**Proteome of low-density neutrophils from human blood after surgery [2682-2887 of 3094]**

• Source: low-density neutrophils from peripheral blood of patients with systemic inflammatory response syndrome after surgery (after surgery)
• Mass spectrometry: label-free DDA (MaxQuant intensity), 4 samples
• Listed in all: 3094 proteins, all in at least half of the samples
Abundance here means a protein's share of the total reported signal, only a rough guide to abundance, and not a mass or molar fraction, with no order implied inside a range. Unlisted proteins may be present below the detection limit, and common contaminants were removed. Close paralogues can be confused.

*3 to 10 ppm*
symbol,accession,name
AAAS,Q9NRG9,Aladin
ACOX3,O15254,Peroxisomal acyl-coenzyme A oxidase 3
AGO2,Q9UKV8,Protein argonaute-2
ALDH1B1,P30837,"Aldehyde dehydrogenase X, mitochondrial"
ANKS1A,Q92625,Ankyrin repeat and SAM domain-containing protein 1A
AP5B1,Q2VPB7,AP-5 complex subunit beta-1
APIP,Q96GX9,Methylthioribulose-1-phosphate dehydratase
APP,P05067,Amyloid-beta precursor protein
ARFGAP2,Q8N6H7,ADP-ribosylation factor GTPase-activating protein 2
ARIH1,Q9Y4X5,E3 ubiquitin-protein ligase ARIH1
ARL11,Q969Q4,ADP-ribosylation factor-like protein 11
ASCC2,Q9H1I8,Activating signal cointegrator 1 complex subunit 2
ATP6V1D,Q9Y5K8,V-type proton ATPase subunit D
ATXN2L,Q8WWM7,Ataxin-2-like protein
B4GALT5,O43286,"Beta-1,4-galactosyltransferase 5"
BAG4,O95429,BAG family molecular chaperone regulator 4
BCAT1,P54687,"Branched-chain-amino-acid aminotransferase, cytosolic"
BECN1,Q14457,Beclin-1
BLOC1S6,Q9UL45,Biogenesis of lysosome-related organelles complex 1 subunit 6
CCNY,Q8ND76,Cyclin-Y
CD46,P15529,Membrane cofactor protein
CELF1,Q92879,CUGBP Elav-like family member 1
CEP170,Q5SW79,Centrosomal protein of 170 kDa
CHD1L,Q86WJ1,Chromodomain-helicase-DNA-binding protein 1-like
CHMP1A,Q9HD42,Charged multivesicular body protein 1a
CHMP5,Q9NZZ3,Charged multivesicular body protein 5
CIAO1,O76071,Probable cytosolic iron-sulfur protein assembly protein CIAO1
COG4,Q9H9E3,Conserved oligomeric Golgi complex subunit 4
COPS7A,Q9UBW8,COP9 signalosome complex subunit 7a
CPSF7,Q8N684,Cleavage and polyadenylation specificity factor subunit 7
CRYZL1,O95825,Quinone oxidoreductase-like protein 1
CSGALNACT2,Q8N6G5,Chondroitin sulfate N-acetylgalactosaminyltransferase 2
DAP3,P51398,Small ribosomal subunit protein mS29
DDX18,Q9NVP1,ATP-dependent RNA helicase DDX18
DHRS1,Q96LJ7,Dehydrogenase/reductase SDR family member 1
DMXL2,Q8TDJ6,DmX-like protein 2
DNAH10,Q8IVF4,Dynein axonemal heavy chain 10
DNAJC2,Q99543,DnaJ homolog subfamily C member 2
DUSP23,Q9BVJ7,Dual specificity protein phosphatase 23
EIF4B,P23588,Eukaryotic translation initiation factor 4B
EIPR1,Q53HC9,EARP and GARP complex-interacting protein 1
ELAC2,Q9BQ52,Zinc phosphodiesterase ELAC protein 2
ELP1,O95163,Elongator complex protein 1
ERBIN,Q96RT1,Erbin
ERG,P11308,Transcriptional regulator ERG
EXOC3,O60645,Exocyst complex component 3
FCGR2A,P12318,Low affinity immunoglobulin gamma Fc region receptor II-a
FCGRT,P55899,IgG receptor FcRn large subunit p51
FNTB,P49356,Protein farnesyltransferase subunit beta
GAPVD1,Q14C86,GTPase-activating protein and VPS9 domain-containing protein 1
GBP2,P32456,Guanylate-binding protein 2
GDAP2,Q9NXN4,Ganglioside-induced differentiation-associated protein 2
GFM1,Q96RP9,"Elongation factor G, mitochondrial"
GHDC,Q8N2G8,GH3 domain-containing protein
GLTP,Q9NZD2,Glycolipid transfer protein
GOLGB1,Q14789,Golgin subfamily B member 1
GOLT1B,Q9Y3E0,Vesicle transport protein GOT1B
GRAMD1A,Q96CP6,Protein Aster-A
GSTM3,P21266,Glutathione S-transferase Mu 3
GTF2F1,P35269,General transcription factor IIF subunit 1
HBS1L,Q9Y450,HBS1-like protein
HDHD5,Q9BXW7,Haloacid dehalogenase-like hydrolase domain-containing 5
HGSNAT,Q68CP4,Heparan-alpha-glucosaminide N-acetyltransferase
HLA-F,P30511,"HLA class I histocompatibility antigen, alpha chain F"
HMOX1,P09601,Heme oxygenase 1
HYPK,Q9NX55,Huntingtin-interacting protein K
IFIT3,O14879,Interferon-induced protein with tetratricopeptide repeats 3
INTS7,Q9NVH2,Integrator complex subunit 7
ISCU,Q9H1K1,Iron-sulfur cluster assembly enzyme ISCU
ISG20,Q96AZ6,Interferon-stimulated gene 20 kDa protein
KIF13A,Q9H1H9,Kinesin-like protein KIF13A
LRBA,P50851,Lipopolysaccharide-responsive and beige-like anchor protein
LRMDA,Q9H2I8,Leucine-rich melanocyte differentiation-associated protein
LRRC25,Q8N386,Leucine-rich repeat-containing protein 25
MAP3K5,Q99683,Mitogen-activated protein kinase kinase kinase 5
MCCC2,Q9HCC0,"Methylcrotonoyl-CoA carboxylase beta chain, mitochondrial"
MGLL,Q99685,Monoglyceride lipase
MMS19,Q96T76,MMS19 nucleotide excision repair protein homolog
MPC2,O95563,Mitochondrial pyruvate carrier 2
MPI,P34949,Mannose-6-phosphate isomerase
MRPL28,Q13084,Large ribosomal subunit protein bL28m
MRPS22,P82650,Small ribosomal subunit protein mS22
MTHFS,P49914,5-formyltetrahydrofolate cyclo-ligase
MTMR14,Q8NCE2,"Phosphatidylinositol-3,5-bisphosphate 3-phosphatase MTMR14"
N4BP1,O75113,NEDD4-binding protein 1
NAA50,Q9GZZ1,N-alpha-acetyltransferase 50
NAGA,P17050,Alpha-N-acetylgalactosaminidase
NAT10,Q9H0A0,RNA cytidine acetyltransferase
NBN,O60934,Nibrin
NCBP3,Q53F19,Nuclear cap-binding protein subunit 3
NEDD4,P46934,E3 ubiquitin-protein ligase NEDD4
NUDT16,Q96DE0,U8 snoRNA-decapping enzyme
NUP188,Q5SRE5,Nucleoporin NUP188
P2RY13,Q9BPV8,P2Y purinoceptor 13
PAAF1,Q9BRP4,Proteasomal ATPase-associated factor 1
PDCD11,Q14690,Protein RRP5 homolog
PHF1,O43189,PHD finger protein 1
PHYKPL,Q8IUZ5,5-phosphohydroxy-L-lysine phospho-lyase
PIGK,Q92643,GPI-anchor transamidase
PIK3C3,Q8NEB9,Phosphatidylinositol 3-kinase catalytic subunit type 3
PLA2G4A,P47712,Cytosolic phospholipase A2
PMPCB,O75439,Mitochondrial-processing peptidase subunit beta
POLD1,P28340,DNA polymerase delta catalytic subunit
POLR2G,P62487,DNA-directed RNA polymerase II subunit RPB7
POU2F2,P09086,"POU domain, class 2, transcription factor 2"
PPP4R2,Q9NY27,Serine/threonine-protein phosphatase 4 regulatory subunit 2
PPP4R3B,Q5MIZ7,Serine/threonine-protein phosphatase 4 regulatory subunit 3B
PRIM2,P49643,DNA primase large subunit
PRPS1,P60891,Ribose-phosphate pyrophosphokinase 1
PRR14L,Q5THK1,Protein PRR14L
PSMD4,P55036,26S proteasome non-ATPase regulatory subunit 4
PTGR1,Q14914,Prostaglandin reductase 1
PTPRCAP,Q14761,Protein tyrosine phosphatase receptor type C-associated protein
PXK,Q7Z7A4,PX domain-containing protein kinase-like protein
RABGAP1,Q9Y3P9,Rab GTPase-activating protein 1
RABGEF1,Q9UJ41,Rab5 GDP/GTP exchange factor
RABGGTA,Q92696,Geranylgeranyl transferase type-2 subunit alpha
RALBP1,Q15311,RalA-binding protein 1
RBCK1,Q9BYM8,RanBP-type and C3HC4-type zinc finger-containing protein 1
RBM17,Q96I25,Splicing factor 45
RFC1,P35251,Replication factor C subunit 1
RNF214,Q8ND24,RING finger protein 214
RRP12,Q5JTH9,RRP12-like protein
SAP18,O00422,Histone deacetylase complex subunit SAP18
SCAMP3,O14828,Secretory carrier-associated membrane protein 3
SCPEP1,Q9HB40,Retinoid-inducible serine carboxypeptidase
SEPTIN1,Q8WYJ6,Septin-1
SIRPB1,O00241,Signal-regulatory protein beta-1
SIRT5,Q9NXA8,"NAD-dependent protein deacylase sirtuin-5, mitochondrial"
SKIC3,Q6PGP7,Superkiller complex protein 3
SLC27A2,O14975,Long-chain fatty acid transport protein 2
SMS,P52788,Spermine synthase
SPC25,Q9HBM1,Kinetochore protein Spc25
SPNS3,Q6ZMD2,Protein spinster homolog 3
SREK1,Q8WXA9,Splicing regulatory glutamine/lysine-rich protein 1
STX11,O75558,Syntaxin-11
TAF6,P49848,Transcription initiation factor TFIID subunit 6
TBC1D24,Q9ULP9,TBC1 domain family member 24
TESC,Q96BS2,Calcineurin B homologous protein 3
TLR1,Q15399,Toll-like receptor 1
TMEM63A,O94886,Mechanosensitive cation channel TMEM63A
TNFAIP2,Q03169,Tumor necrosis factor alpha-induced protein 2
TRAPPC12,Q8WVT3,Trafficking protein particle complex subunit 12
TRAPPC5,Q8IUR0,Trafficking protein particle complex subunit 5
TSFM,P43897,"Elongation factor Ts, mitochondrial"
UBE2O,Q9C0C9,(E3-independent) E2 ubiquitin-conjugating enzyme
UPF2,Q9HAU5,Regulator of nonsense transcripts 2
UPP1,Q16831,Uridine phosphorylase 1
USP24,Q9UPU5,Ubiquitin carboxyl-terminal hydrolase 24
USP3,Q9Y6I4,Ubiquitin carboxyl-terminal hydrolase 3
VPS41,P49754,Vacuolar protein sorting-associated protein 41 homolog
VTI1B,Q9UEU0,Vesicle transport through interaction with t-SNAREs homolog 1B
WDR43,Q15061,WD repeat-containing protein 43
XPO6,Q96QU8,Exportin-6
ZC3H11A,O75152,Zinc finger CCCH domain-containing protein 11A
ZC3H18,Q86VM9,Zinc finger CCCH domain-containing protein 18
ZC3H4,Q9UPT8,Zinc finger CCCH domain-containing protein 4
ZCCHC8,Q6NZY4,Zinc finger CCHC domain-containing protein 8
ZNF185,O15231,Zinc finger protein 185
ZNF512,Q96ME7,Zinc finger protein 512
ZNFX1,Q9P2E3,NFX1-type zinc finger-containing protein 1

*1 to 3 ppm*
gene,accession,description
ALPL,P05186,"Alkaline phosphatase, tissue-nonspecific isozyme"
BAG1,Q99933,BAG family molecular chaperone regulator 1
BCCIP,Q9P287,BRCA2 and CDKN1A-interacting protein
C11orf68,Q9H3H3,UPF0696 protein C11orf68
CAPN7,Q9Y6W3,Calpain-7
CCPG1,Q9ULG6,Cell cycle progression protein 1
CD55,P08174,Complement decay-accelerating factor
CNOT9,Q92600,CCR4-NOT transcription complex subunit 9
CNTRL,Q7Z7A1,Centriolin
CRACR2A,Q9BSW2,EF-hand calcium-binding domain-containing protein 4B
CREB1,P16220,Cyclic AMP-responsive element-binding protein 1
EXOSC3,Q9NQT5,Exosome complex component RRP40
FSCN1,Q16658,Fascin
GCDH,Q92947,"Glutaryl-CoA dehydrogenase, mitochondrial"
GSTZ1,O43708,Maleylacetoacetate isomerase
HMGN5,P82970,High mobility group nucleosome-binding domain-containing protein 5
IL17RA,Q96F46,Interleukin-17 receptor A
INPPL1,O15357,"Phosphatidylinositol 3,4,5-trisphosphate 5-phosphatase 2"
ITM2B,Q9Y287,Integral membrane protein 2B
JAK1,P23458,Tyrosine-protein kinase JAK1
MAVS,Q7Z434,Mitochondrial antiviral-signaling protein
PEAK3,Q6ZS72,Protein PEAK3
PITRM1,Q5JRX3,"Presequence protease, mitochondrial"
POLR3C,Q9BUI4,DNA-directed RNA polymerase III subunit RPC3
PPP2R5E,Q16537,Serine/threonine-protein phosphatase 2A 56 kDa regulatory subunit epsilon isoform
PRG2,P13727,Bone marrow proteoglycan
PRKD2,Q9BZL6,Serine/threonine-protein kinase D2
PYM1,Q9BRP8,Partner of Y14 and mago
RASA1,P20936,Ras GTPase-activating protein 1
SIGLEC14,Q08ET2,Sialic acid-binding Ig-like lectin 14
SRSF3,P84103,Serine/arginine-rich splicing factor 3
TFCP2/TFCP2L1,Q12800,Alpha-globin transcription factor CP2
TLE3,Q04726,Transducin-like enhancer protein 3
TLR2,O60603,Toll-like receptor 2
TMC8,Q8IU68,Transmembrane channel-like protein 8
TMED4,Q7Z7H5,Transmembrane emp24 domain-containing protein 4
TMEM214,Q6NUQ4,Transmembrane protein 214
TRAF6,Q9Y4K3,TNF receptor-associated factor 6
TRIM16,O95361,Tripartite motif-containing protein 16
TUBGCP2,Q9BSJ2,Gamma-tubulin complex component 2
UHRF1,Q96T88,E3 ubiquitin-protein ligase UHRF1
WDR7,Q9Y4E6,WD repeat-containing protein 7
ZBTB7B,O15156,Zinc finger and BTB domain-containing protein 7B
ZFYVE16,Q7Z3T8,Zinc finger FYVE domain-containing protein 16
ZPR1,O75312,Zinc finger protein ZPR1